## cars2, Probable cysteine--tRNA ligase, mitochondrial, Danio rerio

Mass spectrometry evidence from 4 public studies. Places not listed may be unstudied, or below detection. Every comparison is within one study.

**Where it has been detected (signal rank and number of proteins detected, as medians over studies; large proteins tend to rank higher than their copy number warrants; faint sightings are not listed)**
PAC2 cells; no. 390 of 6400 (1 study)
ventricle; no. 2100 of 5000 (1 study)
atrium; no. 2200 of 5300 (1 study)
liver; no. 3000 of 5200 (1 study)
embryo; no. 4100 of 7700 (1 study)

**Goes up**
zebrafish PAC2 embryonic cell line cultured cells; day 28 (late stationary phase) vs day 4 (early exponential phase): 2.9-fold (n=3)